Title: GGH – Folate gamma-glutamyl hydrolase in Gallus gallus

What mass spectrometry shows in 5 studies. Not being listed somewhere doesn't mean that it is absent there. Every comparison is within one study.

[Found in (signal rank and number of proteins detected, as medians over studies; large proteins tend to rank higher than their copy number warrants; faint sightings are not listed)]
• chondrogenic micromass culture	rank 3200 of 5900 (1 study)
• bursa of Fabricius (Gallus gallus with Reticuloendotheliosis virus)	rank 3300 of 5600 (1 study)
• liver	rank 3500 of 5300 (1 study)
• brain	rank 3900 of 6300 (1 study)

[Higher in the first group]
• day 6 vs day 1 of chondrogenic culture — chondrogenic micromass cultures from chicken embryonic limb bud chondroprogenitor cells — 1.9× (n=3)

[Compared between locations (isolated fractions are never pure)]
• migrasomes (collagen) vs cell body — Gallus gallus embryo cells — 2× higher (n=3)
• migrasomes (trypsin) vs cell body — Gallus gallus embryo cells — 2.2× higher (n=2)